GSTM2, Glutathione S-transferase Mu 2, Homo sapiens (entries 1 to 231 of 693)

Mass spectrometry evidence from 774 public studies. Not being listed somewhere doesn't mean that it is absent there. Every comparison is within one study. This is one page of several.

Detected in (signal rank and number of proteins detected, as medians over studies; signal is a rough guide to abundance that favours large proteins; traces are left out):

• prostate tumor orthograft (Homo sapiens with Mus musculus); no. 81 of 3000 (1 study)
• anterior lens capsule; no. 170 of 5500 (1 study)
• type 2 skeletal muscle fibers; no. 100 of 1900 (1 study)
• type 1 skeletal muscle fibers; no. 110 of 1900 (1 study)
• HEK293T cells (Homo sapiens with Severe acute respiratory syndrome coronavirus 2); no. 210 of 5200 (1 study)
• articular chondrocytes; no. 270 of 7200 (1 study)
• adipose tissue mast cells; no. 180 of 3000 (1 study)
• medulla oblongata; no. 190 of 2900 (1 study)
• skeletal muscle; no. 160 of 2100 (17 studies, middle half 140 to 180)
• teratoma; no. 210 of 3400 (1 study)
• muscle-tendon tissue; no. 200 of 3000 (1 study)
• retina; no. 240 of 4100 (2 studies, 90 to 390)
• soleus muscle; no. 270 of 4700 (2 studies, 230 to 310)
• lens; no. 130 of 880 (2 studies, 61 to 190)
• dental pulp; no. 130 of 870 (1 study)
• adrenal medulla; no. 220 of 2400 (1 study)
• left ventricle; no. 330 of 5000 (5 studies, 310 to 500)
• stem cell-derived islets; no. 320 of 4700 (1 study)
• MDA-MB-415 cells; no. 310 of 4000 (1 study)
• brain; no. 380 of 4900 (4 studies, 300 to 500)
• occipital cortex; no. 330 of 3800 (1 study)
• ovary; no. 330 of 3600 (2 studies, 230 to 420)
• amygdala; no. 230 of 1700 (1 study)
• stem cell-derived cardiomyocyte aggregates; no. 350 of 4000 (1 study)
• left ventricle myocardium; no. 290 of 2700 (3 studies, 290 to 400)
• dorsolateral prefrontal cortex; no. 300 of 2800 (1 study)
• left atrium; no. 420 of 5300 (1 study)
• AMO-1 cells; no. 430 of 5300 (1 study)
• meningioma; no. 280 of 2100 (1 study)
• temporal lobe; no. 370 of 3800 (1 study)
• telencephalic organoids; no. 480 of 5900 (1 study)
• cultured adipocytes; no. 480 of 6000 (1 study)
• dentate gyrus; no. 440 of 4900 (1 study)
• brown adipocytes; no. 360 of 3100 (1 study)
• COR-L24 cells; no. 600 of 8500 (1 study)
• pancreatic islets; no. 460 of 4700 (3 studies, 310 to 970)
• MRC-5 cells (Homo sapiens with Simian adenovirus Y25 with Severe acute respiratory syndrome coronavirus 2); no. 520 of 5900 (1 study)
• Ewing sarcoma xenograft tumors (Homo sapiens with Mus musculus); no. 500 of 5600 (1 study)
• cerebellar cortex; no. 260 of 1500 (1 study)
• frontal cortex; no. 400 of 3500 (6 studies, 190 to 730)
• dermal interstitial fluid; no. 250 of 1300 (1 study)
• cerebellum; no. 420 of 3700 (5 studies, 340 to 1100)
• substantia nigra; no. 390 of 3200 (4 studies, 350 to 440)
• iPSC-derived microglia; no. 570 of 6700 (2 studies, 480 to 650)
• premotor cortex; no. 430 of 3700 (1 study)
• pancreatic stellate cells; no. 260 of 1300 (1 study)
• right atrium; no. 530 of 5200 (2 studies, 370 to 680)
• femoral artery; no. 440 of 3600 (1 study)
• iPSC-derived dopaminergic neurons; no. 700 of 8800 (1 study)
• mitral valve; no. 410 of 3000 (1 study)
• naive T cells; no. 560 of 5400 (1 study)
• iPSC-derived retinal pigment epithelium; no. 660 of 7600 (1 study)
• seminal vesicle; no. 330 of 1800 (1 study)
• thoracic aorta; no. 630 of 6800 (1 study)
• right ventricle myocardium; no. 390 of 2600 (1 study)
• parietal cortex; no. 470 of 3700 (1 study)
• white matter; no. 340 of 2000 (6 studies, 170 to 660)
• pancreatic β-like cell spheroids; no. 380 of 2400 (1 study)
• skin mast cells; no. 420 of 2900 (1 study)
• infrarenal aorta; no. 380 of 2300 (1 study)
• fibroblasts (Homo sapiens with Murine respirovirus); no. 670 of 7300 (1 study)
• adrenal gland; no. 630 of 6300 (3 studies, 310 to 670)
• iPSC-derived midbrain dopaminergic neurons; no. 660 of 6800 (2 studies, 380 to 930)
• skeletal muscle fibers; no. 370 of 2200 (7 studies, 110 to 890)
• synovial fibroblasts; no. 640 of 6000 (1 study)
• brainstem; no. 540 of 4000 (1 study)
• kidney organoids; no. 540 of 3800 (2 studies, 350 to 730)
• anus; no. 440 of 2600 (1 study)
• heart left ventricle; no. 490 of 3100 (5 studies, 310 to 1000)
• retinal pigment epithelium; no. 750 of 7100 (1 study)
• neural retina; no. 260 of 810 (1 study)
• cartilage; no. 230 of 620 (1 study)
• intestinal epithelial cell monolayers; no. 680 of 5500 (1 study)
• Merkel cell carcinoma xenograft tumor (Homo sapiens with Mus musculus); no. 950 of 11000 (1 study)
• brain organoids (Homo sapiens with Oropouche virus); no. 670 of 5200 (1 study)
• HFFF-TERT fibroblasts (Homo sapiens with human cytomegalovirus); no. 710 of 5800 (1 study)
• olfactory bulb; no. 520 of 3000 (2 studies, 180 to 860)
• heart; no. 560 of 3500 (4 studies, 280 to 940)
• glioblastoma stem cells; no. 560 of 3400 (1 study)
• hippocampus; no. 620 of 4100 (4 studies, 380 to 1400)
• glioblastoma tumor; no. 550 of 3100 (1 study)
• trigeminal ganglion; no. 470 of 2300 (1 study)
• mammary xenograft tumor (Homo sapiens with Mus musculus); no. 880 of 8100 (1 study)
• exocrine pancreas; no. 750 of 5800 (2 studies, 350 to 1100)
• interventricular septum; no. 730 of 5400 (1 study)
• epiretinal membrane; no. 340 of 1200 (1 study)
• middle temporal gyrus; no. 570 of 3200 (1 study)
• LGG275 astrocytoma cells; no. 730 of 5300 (1 study)
• gingival fibroblasts (Homo sapiens with Human alphaherpesvirus 1); no. 740 of 5200 (1 study)
• double-positive cells; no. 780 of 5800 (1 study)
• breast; no. 800 of 5900 (3 studies, 600 to 3400)
• WI-38 cells; no. 530 of 2500 (1 study)
• lentoid bodies; no. 990 of 8700 (1 study)
• hippocampal graft (Homo sapiens with Mus musculus); no. 930 of 7600 (1 study)
• cholangiocytes; no. 920 of 7500 (1 study)
• paraganglioma; no. 630 of 3500 (1 study)
• sweat; no. 330 of 920 (2 studies, 320 to 340)
• KURAMOCHI cells; no. 780 of 5100 (1 study)
• sensorimotor cortex; no. 630 of 3200 (1 study)
• iris; no. 580 of 2800 (1 study)
• left atrial appendage; no. 520 of 2200 (1 study)
• right atrial appendage; no. 710 of 3900 (1 study)
• entorhinal cortex; no. 790 of 4800 (1 study)
• pluripotent stem cell-derived neurons; no. 730 of 4100 (1 study)
• frontal lobe; no. 620 of 3000 (1 study)
• MDA-MB-231-LM2 cells; no. 850 of 5600 (1 study)
• myocardium; no. 620 of 2800 (1 study)
• cerebral organoids; no. 850 of 5400 (9 studies, middle half 700 to 970)
• differentiated neural progenitor cells; no. 900 of 5900 (1 study)
• cortical organoids; no. 820 of 4900 (4 studies, 600 to 960)
• BE(2)-C cells; no. 880 of 5400 (2 studies, 800 to 950)
• tonsil; no. 720 of 3600 (2 studies, 690 to 740)
• thyroid gland; no. 770 of 4000 (3 studies, 490 to 1400)
• conventional CD4+ T cells; no. 680 of 3000 (1 study)
• colon submucosa/wall; no. 690 of 3000 (1 study)
• high-grade glioma; no. 750 of 3500 (2 studies, 510 to 980)
• lymph node perfusate; no. 490 of 1500 (1 study)
• foreskin fibroblasts; no. 710 of 3000 (3 studies, 650 to 1500)
• temporal cortex; no. 900 of 4800 (2 studies, 870 to 920)
• kidney stone; no. 260 of 400 (1 study)
• temporal artery; no. 840 of 4200 (1 study)
• BT40 cells; no. 890 of 4600 (1 study)
• neural stem cell spheroids; no. 670 of 2600 (1 study)
• dental pulp stem cells; no. 880 of 4400 (1 study)
• HFFF-TERT fibroblasts (Homo sapiens with Human betaherpesvirus 5); no. 1100 of 7000 (2 studies, 1000 to 1200)
• subcutaneous adipose tissue; no. 740 of 3100 (4 studies, 400 to 1500)
• carotid artery; no. 620 of 2200 (1 study)
• prefrontal cortex; no. 540 of 1600 (3 studies, 280 to 2000)
• PANC-1 and stellate cell co-culture; no. 600 of 2000 (1 study)
• CA1 region of hippocampus; no. 980 of 5300 (1 study)
• iPSC-derived podocytes; no. 790 of 3400 (1 study)
• mobilized peripheral blood CD34+ cells; no. 1200 of 8300 (1 study)
• HFFF2 cells; no. 1100 of 6700 (1 study)
• patient-derived glioblastoma cells; no. 880 of 4100 (1 study)
• perirhinal cortex; no. 970 of 4900 (1 study)
• MRC-5 cells; no. 830 of 3500 (3 studies, 440 to 1300)
• medulloblastoma tumor; no. 1300 of 8300 (1 study)
• choroid plexus organoids; no. 1100 of 6300 (1 study)
• diffuse intrinsic pontine glioma cells; no. 720 of 2600 (1 study)
• cerebral cortex; no. 1000 of 5500 (5 studies, 600 to 2200)
• induced neurons; no. 1100 of 5900 (5 studies, 750 to 1600)
• neural progenitor cells; no. 1100 of 6500 (4 studies, 570 to 2100)
• meninges; no. 750 of 2800 (2 studies, 420 to 1100)
• neuroblastoma cells; no. 880 of 3800 (1 study)
• cartilage chondrocytes; no. 800 of 3100 (1 study)
• medulloblastoma; no. 1300 of 7700 (2 studies, 1200 to 1300)
• neurons; no. 1100 of 5800 (1 study)
• iPSC-derived neuronal cells; no. 1300 of 7600 (1 study)
• appendix; no. 660 of 2000 (1 study)
• inner limiting membrane; no. 380 of 670 (1 study)
• uterosacral ligament; no. 440 of 870 (1 study)
• NALM-6 cells; no. 1400 of 8100 (1 study)
• Panc-1 cells; no. 1200 of 6200 (6 studies, 1000 to 5200)
• occipital artery; no. 1000 of 4200 (1 study)
• skin fibroblasts; no. 990 of 4100 (6 studies, 700 to 1800)
• endometrium; no. 980 of 4000 (1 study)
• aortic valve; no. 970 of 3800 (1 study)
• ovarian tumor; no. 1300 of 7300 (3 studies, 930 to 1500)
• JJN-3 cells; no. 1400 of 8400 (1 study)
• glioma stem cells; no. 1300 of 7000 (3 studies, 1000 to 2600)
• motor cortex; no. 870 of 3000 (1 study)
• kidney tubulointerstitium; no. 1300 of 6800 (1 study)
• pancreatic tumor; no. 1400 of 8200 (2 studies, 1300 to 1600)
• CD34+ hematopoietic stem/progenitor cells; no. 1300 of 7000 (1 study)
• head and neck squamous cell carcinoma tumor; no. 1500 of 9200 (1 study)
• Tig120 fibroblasts; no. 940 of 3500 (1 study)
• meibomian gland carcinoma cells; no. 1000 of 3800 (1 study)
• LX-2 cells; no. 1400 of 7300 (2 studies, 1300 to 1600)
• mesenchymal stem cells; no. 1200 of 5400 (2 studies, 1100 to 1400)
• peripheral blood mononuclear cells; no. 1300 of 6300 (3 studies, 1300 to 1500)
• regulatory T cells; no. 930 of 3100 (1 study)
• LM2 cells; no. 1400 of 7400 (1 study)
• Ewing sarcoma cells; no. 1400 of 7300 (1 study)
• pancreatic duct-like organoids; no. 1200 of 5200 (2 studies, 1000 to 1400)
• dermal fibroblasts; no. 1300 of 5700 (9 studies, middle half 920 to 1500)
• HFFF-TERT fibroblasts; no. 1400 of 6900 (2 studies, 620 to 2200)
• coronary artery smooth muscle cells; no. 1000 of 3600 (2 studies, 890 to 1200)
• A673 cells; no. 1300 of 5900 (2 studies, 850 to 1800)
• visceral adipose tissue; no. 830 of 2300 (3 studies, 400 to 890)
• urinary bladder; no. 970 of 3100 (2 studies, 870 to 1100)
• skin; no. 1000 of 3400 (9 studies, middle half 980 to 1400)
• fibroblasts (Homo sapiens with human cytomegalovirus); no. 1400 of 6600 (1 study)
• sural nerve; no. 540 of 920 (1 study)
• WM239A cells; no. 1500 of 7200 (1 study)
• Hs68 cells; no. 620 of 1200 (1 study)
• HEK293T cells; no. 1300 of 5400 (38 studies, middle half 950 to 1900)
• HFFF-TERT fibroblasts (Homo sapiens with Vaccinia virus); no. 1500 of 6900 (2 studies, 720 to 2300)
• enteroids; no. 1500 of 6300 (1 study)
• iPSC-derived skeletal muscle cells; no. 630 of 1200 (1 study)
• BJ-5ta cells; no. 1500 of 6400 (1 study)
• brainstem organoids; no. 1000 of 3000 (1 study)
• HCC1937 cells; no. 1200 of 4100 (1 study)
• KCNR cells; no. 1700 of 8700 (1 study)
• blood platelets; no. 940 of 2600 (4 studies, 640 to 2100)
• HFF-1 cells; no. 1300 of 4700 (4 studies, 940 to 2300)
• cardiac organoids; no. 1300 of 5000 (2 studies, 860 to 1800)
• skin-derived mast cells; no. 1200 of 4100 (1 study)
• thyroid; no. 840 of 1900 (3 studies, 800 to 1000)
• bone marrow mesenchymal stem cells; no. 1200 of 4000 (3 studies, 350 to 4300)
• induced regulatory T cells; no. 1100 of 3500 (1 study)
• bone marrow stromal cells; no. 1000 of 2800 (2 studies, 590 to 1500)
• pancreas; no. 1200 of 3600 (6 studies, 820 to 2300)
• dermis; no. 980 of 2500 (2 studies, 890 to 1100)
• MNT-1 cells; no. 1500 of 5800 (2 studies, 780 to 2200)
• IMR-90 cells; no. 1700 of 7500 (1 study)
• kidney tubules; no. 1400 of 5000 (1 study)
• bone marrow plasma cells; no. 1400 of 4900 (2 studies, 1000 to 1800)
• cancer-associated fibroblasts; no. 1600 of 6700 (2 studies, 740 to 2500)
• NCI-H929 cells; no. 1800 of 8500 (1 study)
• mesangial cells; no. 1600 of 6800 (1 study)
• memory T cells; no. 1500 of 5500 (1 study)
• stem cell-derived cerebral organoids; no. 1500 of 5600 (1 study)
• myotubes; no. 1400 of 4800 (1 study)
• activated CD4+ T cells; no. 1200 of 3400 (1 study)
• synovial membrane; no. 1700 of 7000 (1 study)
• CD4+ T cells; no. 1500 of 5300 (2 studies, 1300 to 1600)
• colon mucosa; no. 1200 of 3700 (4 studies, 980 to 1400)
• HFF-1 cells (Homo sapiens with Monkeypox virus); no. 1100 of 3000 (1 study)
• GAMG cells; no. 1700 of 7000 (2 studies, 1200 to 2300)
• Huh7 xenograft tumor (Homo sapiens with Mus musculus); no. 1400 of 4400 (1 study)
• kidney tubular epithelial cells; no. 2000 of 9200 (1 study)
• skin tumor; no. 1700 of 6500 (1 study)
• colon; no. 1300 of 3600 (6 studies, 460 to 1900)
• HFF-1 cells (Homo sapiens with Human betaherpesvirus 5); no. 1500 of 5100 (1 study)
• leukemic stem/progenitor cells; no. 1900 of 7800 (1 study)
• lung; no. 1400 of 4600 (6 studies, 720 to 2100)
• glioblastoma; no. 1800 of 6800 (4 studies, 540 to 4800)
• CD4+CCR6+ T cells; no. 1500 of 5000 (1 study)
• MOLT-4 cells; no. 1700 of 6100 (1 study)
• IMR-32 cells; no. 1200 of 3200 (1 study)
• cardiac fibroblasts; no. 1200 of 3200 (2 studies, 1100 to 1300)